Title: Bos taurus NOP16 (Nucleolar protein 16) [Q5E996]

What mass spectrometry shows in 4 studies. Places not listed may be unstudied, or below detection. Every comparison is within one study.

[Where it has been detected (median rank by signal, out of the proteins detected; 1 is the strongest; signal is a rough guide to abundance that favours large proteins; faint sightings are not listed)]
- testis; #1800 of 4400 (1 study)
- granulosa cells; #2900 of 4100 (1 study)

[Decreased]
- conventional differentiation medium vs undifferentiated myoblasts in myoblast medium — primary bovine myoblast lines derived from skeletal muscle and expanded in culture — 1.9x (n=2)

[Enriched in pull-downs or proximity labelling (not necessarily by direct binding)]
- anti-alpha4s pull-down vs OX8 control antibody pull-down — immunoprecipitates from bovine testis — 4.1x (n=4)